## Effect of Oma1 loss on the heart proteome of mice lacking cardiac Cox10

Mice lacking the cytochrome c oxidase assembly factor Cox10 in the heart develop mitochondrial cardiomyopathy, and in their hearts the mitochondrial protease Oma1 becomes active and triggers the integrated stress response through Dele1 and Atf4. Here hearts from mice lacking both Oma1 and cardiac Cox10 were compared with hearts lacking Cox10 alone, to see what Oma1 contributes under respiratory chain deficiency.

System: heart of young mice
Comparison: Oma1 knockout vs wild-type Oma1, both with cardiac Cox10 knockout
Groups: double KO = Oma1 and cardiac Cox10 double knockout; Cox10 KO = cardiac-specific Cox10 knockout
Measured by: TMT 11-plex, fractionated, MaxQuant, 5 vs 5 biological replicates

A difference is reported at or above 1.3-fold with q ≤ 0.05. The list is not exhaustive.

Of 2646 proteins tested, 2 were higher and 12 lower in “double KO” than in “Cox10 KO”.

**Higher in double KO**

| gene name | accession | protein | factor | replicates agreeing | q |
| --- | --- | --- | --- | --- | --- |
| Rsl1d1 | Q8BVY0 | Ribosomal L1 domain-containing protein 1 | 1.6× | 5/5 | 0.05 |
| Cpt1a | P97742 | Carnitine O-palmitoyltransferase 1, liver isoform | 1.4× | 5/5 | 0.05 |

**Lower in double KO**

| gene name | protein id | description | factor | replicates agreeing | q |
| --- | --- | --- | --- | --- | --- |
| Txn2 | P97493 | Thioredoxin, mitochondrial | 2.2× | 5/5 | 0.05 |
| Mrpl12 | Q9DB15 | Large ribosomal subunit protein bL12m | 1.9× | 5/5 | 0.05 |
| Mthfd2 | P18155 | Bifunctional methylenetetrahydrofolate dehydrogenase/cyclohydrolase, mitochondrial | 1.8× | 5/5 | 0.05 |
| Glrx5 | Q80Y14 | Glutaredoxin-related protein 5, mitochondrial | 1.8× | 5/5 | 0.02 |
| Ndufs6 | P52503 | NADH dehydrogenase [ubiquinone] iron-sulfur protein 6, mitochondrial | 1.7× | 5/5 | 0.05 |
| Coq9 | Q8K1Z0 | Ubiquinone biosynthesis protein COQ9, mitochondrial | 1.6× | 5/5 | 0.05 |
| Ndufa6 | Q9CQZ5 | NADH dehydrogenase [ubiquinone] 1 alpha subcomplex subunit 6 | 1.6× | 5/5 | 0.05 |
| Ndufb5 | Q9CQH3 | NADH dehydrogenase [ubiquinone] 1 beta subcomplex subunit 5, mitochondrial | 1.5× | 5/5 | 0.02 |
| Ndufaf2 | Q59J78 | NADH dehydrogenase [ubiquinone] 1 alpha subcomplex assembly factor 2 | 1.5× | 5/5 | 0.05 |
| Mrpl48 | Q8JZS9 | Large ribosomal subunit protein mL48 | 1.5× | 5/5 | 0.05 |
| Oxnad1 | Q8VE38 | Oxidoreductase NAD-binding domain-containing protein 1 | 1.5× | 5/5 | 0.05 |
| Ndufb3 | Q9CQZ6 | NADH dehydrogenase [ubiquinone] 1 beta subcomplex subunit 3 | 1.4× | 5/5 | 0.05 |

Few proteins pass the test, most of them lower and mitochondrial. Mthfd2, a stress response target, is reduced, along with several complex I subunits and the assembly factor Ndufaf2. The mitochondrial redox proteins thioredoxin 2 (Txn2) and Glrx5 are also lower.